== Sus scrofa VWA5A – von Willebrand factor A domain containing 5A ==

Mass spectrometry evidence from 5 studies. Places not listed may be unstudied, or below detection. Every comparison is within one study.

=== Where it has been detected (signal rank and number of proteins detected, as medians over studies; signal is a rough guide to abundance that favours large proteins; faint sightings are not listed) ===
  IPEC-J2 cells [no. 500 of 2000 (1 study)]
  IPEC-J2 cells (Sus scrofa with Salmonella enterica) [no. 630 of 2100 (1 study)]
  pituitary gland [no. 1200 of 6400 (1 study)]
  lung [no. 3100 of 6100 (1 study)]
  pancreatic ductal organoids [no. 5800 of 8300 (1 study)]

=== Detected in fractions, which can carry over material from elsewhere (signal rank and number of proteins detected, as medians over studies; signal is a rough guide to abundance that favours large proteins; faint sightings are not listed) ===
  kidney, cytosol [no. 420 of 1600 (1 study)]